== NID1, Nidogen 1, Gallus gallus ==

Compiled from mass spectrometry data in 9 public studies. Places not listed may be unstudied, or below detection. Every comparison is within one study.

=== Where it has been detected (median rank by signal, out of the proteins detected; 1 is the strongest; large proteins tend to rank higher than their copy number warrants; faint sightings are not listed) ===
- bursa of Fabricius (Gallus gallus with Reticuloendotheliosis virus) — rank 270 of 5600 (1 study)
- breast muscle — rank 170 of 1300 (1 study)
- blood plasma — rank 160 of 660 (1 study)
- skeletal muscle — rank 330 of 1000 (1 study)
- liver — rank 1800 of 5300 (1 study)
- chondrogenic micromass culture — rank 2700 of 5900 (1 study)
- brain — rank 2900 of 6300 (1 study)

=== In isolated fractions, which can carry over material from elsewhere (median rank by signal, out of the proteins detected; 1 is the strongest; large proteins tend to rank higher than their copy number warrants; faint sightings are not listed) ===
- pectoralis major muscle, sarcoplasmic reticulum — rank 340 of 1700 (1 study)

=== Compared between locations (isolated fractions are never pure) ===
- migrasomes (collagen) vs cell body — Gallus gallus embryo cells — 2.5-fold higher (n=3)
- migrasomes (trypsin) vs cell body — Gallus gallus embryo cells — 2.6-fold higher (n=2)